Title: FACE1 (CAAX prenyl protease 1 homolog), Arabidopsis thaliana

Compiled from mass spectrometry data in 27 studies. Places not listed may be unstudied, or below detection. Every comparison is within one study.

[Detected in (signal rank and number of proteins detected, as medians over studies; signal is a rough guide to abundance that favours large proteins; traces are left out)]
- root — #1400 of 6600 (5 studies, 960 to 4200)
- cultured cells — #1100 of 3500 (3 studies, 750 to 1400)
- embryo — #1000 of 1900 (1 study)
- seed — #2100 of 7800 (1 study)
- seedling — #2000 of 4700 (5 studies, 1300 to 2300)
- dry seed — #1600 of 2800 (1 study)
- shoot — #2200 of 4400 (3 studies, 1900 to 2300)
- cell suspension culture — #2500 of 4800 (1 study)
- mature pollen — #2400 of 3700 (1 study)
- leaf — #2600 of 4300 (1 study)
- whole plant — #3100 of 4600 (3 studies, 1700 to 4500)

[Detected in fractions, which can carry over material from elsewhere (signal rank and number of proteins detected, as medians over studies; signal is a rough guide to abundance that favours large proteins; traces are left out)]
- inflorescence, nuclei-enriched extract — #830 of 3200 (1 study)
- root, plasma membrane — #1200 of 4800 (1 study)
- seed, polysomes — #1200 of 5300 (1 study)
- seed, monosomes — #1500 of 6300 (1 study)

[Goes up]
- leaves of 28-day-old Arabidopsis thaliana plants | pNHP1 line vs wild type | 3.1× (n=3)
- leaves of 28-day-old Arabidopsis thaliana plants | pNHP2 line vs wild type | 6.8× (n=3)

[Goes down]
- seeds of Arabidopsis thaliana accession Cvi-0 vs seeds of Arabidopsis thaliana accession Col-0 | Cvi-0 vs Col-0, imbibed seeds, polysomal fraction | 2× (n=3)
- whole seedlings of Arabidopsis thaliana Col-0 grown 3 days in the dark | 24 h white light vs 0 h (etiolated) | 7.9× (n=3)
- whole seedlings of Arabidopsis thaliana Col-0 grown 3 days in the dark | 72 h white light vs 0 h (etiolated) | 5.7× (n=3)
- Arabidopsis thaliana plants | nitrogen starvation vs control with nitrogen, in atg7 knockout | 2× (n=4)
- Arabidopsis thaliana plants | carbon starvation vs control with carbon, in atg8 nine-gene mutant | 2× (n=4)